PRNP, Major prion protein, Sus scrofa

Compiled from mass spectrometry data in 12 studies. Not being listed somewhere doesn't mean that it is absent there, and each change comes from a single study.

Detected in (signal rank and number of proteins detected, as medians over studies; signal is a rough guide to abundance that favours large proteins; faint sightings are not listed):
cerebrospinal fluid	no. 230 of 740 (1 study)
caudate nucleus	no. 630 of 5100 (1 study)
lung	no. 1400 of 4600 (1 study)
adenohypophysis	no. 1200 of 2600 (1 study)
pituitary gland	no. 2000 of 6400 (1 study)
sperm	no. 1100 of 1800 (1 study)
cerebral cortex	no. 1900 of 4600 (1 study)
lung	no. 2800 of 6100 (1 study)
anterior pituitary cells	no. 3400 of 6400 (1 study)
longissimus dorsi muscle	no. 3100 of 5100 (1 study)
pancreatic ductal organoids	no. 4700 of 8300 (1 study)
pancreas	no. 4600 of 6900 (1 study)

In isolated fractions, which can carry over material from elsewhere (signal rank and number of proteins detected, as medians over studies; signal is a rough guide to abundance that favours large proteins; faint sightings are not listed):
seminal plasma, extracellular vesicles	no. 300 of 1700 (1 study)

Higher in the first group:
backfat of Ningxiang barrow pigs | 240 days vs 60 days of age | 1.3× (n=3)